# PSMD5 – 26S proteasome non-ATPase regulatory subunit 5 in Gallus gallus

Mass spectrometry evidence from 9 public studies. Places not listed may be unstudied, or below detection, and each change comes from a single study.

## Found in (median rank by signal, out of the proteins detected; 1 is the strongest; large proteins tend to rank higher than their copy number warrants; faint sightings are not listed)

- DT40 cells	no. 870 of 5100 (2 studies, 650 to 1100)
- liver	no. 1000 of 5300 (1 study)
- embryonic fibroblasts	no. 780 of 2300 (1 study)
- chondrogenic micromass culture	no. 1300 of 5900 (1 study)
- brain	no. 1600 of 6300 (1 study)
- breast muscle	no. 810 of 1300 (1 study)
- bursa of Fabricius (Gallus gallus with Reticuloendotheliosis virus)	no. 3000 of 5600 (1 study)
- midbrain	no. 4000 of 5800 (1 study)

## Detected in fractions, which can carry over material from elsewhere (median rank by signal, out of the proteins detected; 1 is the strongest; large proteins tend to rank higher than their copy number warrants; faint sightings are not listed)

- DT40 cells, chromatin	no. 760 of 4200 (1 study)

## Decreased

- day 6 vs day 1 of chondrogenic culture — chondrogenic micromass cultures from chicken embryonic limb bud chondroprogenitor cells — 1.7-fold (n=3)